Title: Trypanosoma cruzi Thymidylate kinase-like domain-containing protein (Tc00.1047053508501.250)

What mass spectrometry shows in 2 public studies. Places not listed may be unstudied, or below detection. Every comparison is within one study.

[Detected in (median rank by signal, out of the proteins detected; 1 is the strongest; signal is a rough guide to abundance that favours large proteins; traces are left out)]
- cultured cells | no. 590 of 1900 (1 study)
- epimastigotes | no. 1300 of 7500 (1 study)
- cultured cells | no. 920 of 1900 (1 study)
- amastigotes | no. 2100 of 4700 (1 study)